# Agps Alkylglycerone-phosphate synthase, Drosophila melanogaster

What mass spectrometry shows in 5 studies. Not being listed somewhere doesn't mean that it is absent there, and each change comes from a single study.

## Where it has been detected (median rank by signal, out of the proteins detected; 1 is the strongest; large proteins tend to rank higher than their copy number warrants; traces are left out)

testis: rank 1100 of 5700 (1 study)
head: rank 2900 of 5300 (3 studies, 600 to 3100)

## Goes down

Lsp2 knockdown vs control, in Drosophila melanogaster prepupae: 1.6× (n=6)